Macaca mulatta AKR1B10, Aldo-keto reductase family 1 member B10

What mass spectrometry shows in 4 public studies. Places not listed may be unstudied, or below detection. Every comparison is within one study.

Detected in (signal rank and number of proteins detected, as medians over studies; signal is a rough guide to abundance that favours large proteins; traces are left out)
stomach — #28 of 6600 (1 study)
duodenum — #29 of 5900 (1 study)
adrenal gland — #33 of 7100 (1 study)
ovary — #65 of 4400 (1 study)
ileocecum — #94 of 5300 (1 study)
cecum — #110 of 6500 (1 study)
pituitary gland — #140 of 7200 (1 study)
fallopian tube — #200 of 6400 (1 study)
heart — #170 of 3300 (1 study)
spleen — #260 of 6400 (1 study)
skeletal muscle — #150 of 2000 (1 study)
thymus — #300 of 6800 (1 study)
thyroid gland — #280 of 5000 (1 study)
uterus — #270 of 4800 (1 study)
facial skin — #250 of 3400 (1 study)
carotid artery — #320 of 4500 (1 study)
aortic arch — #340 of 4800 (1 study)
seminal plasma — #210 of 1600 (1 study)
lung — #430 of 6200 (1 study)
skin of back — #400 of 5300 (1 study)
hypothalamus — #480 of 6100 (1 study)
femoral artery — #400 of 3500 (1 study)
supramarginal gyrus — #540 of 6200 (1 study)
frontal pole — #600 of 6000 (1 study)
superior temporal gyrus — #620 of 6000 (1 study)
femoral vein — #470 of 3300 (1 study)
pancreas — #670 of 5300 (1 study)
liver — #720 of 4900 (1 study)
kidney — #820 of 5900 (1 study)
dorsolateral prefrontal cortex — #430 of 1100 (1 study)
entorhinal cortex — #500 of 1300 (1 study)
primary visual cortex — #560 of 1200 (1 study)

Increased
albumin-depleted amniotic fluid from pregnant rhesus macaques | gestation day 110 vs day 85 | 2.6-fold (n=7)
albumin-depleted amniotic fluid from pregnant rhesus macaques | gestation day 135 vs day 85 | 3.7-fold (n=7)
aortic arch of female rhesus macaques | elderly (23-27 years) vs juvenile (3 years) | 11-fold (n=4)
aortic arch of female rhesus macaques | elderly (23-27 years) vs young adult (7-8 years) | 7.8-fold (n=4)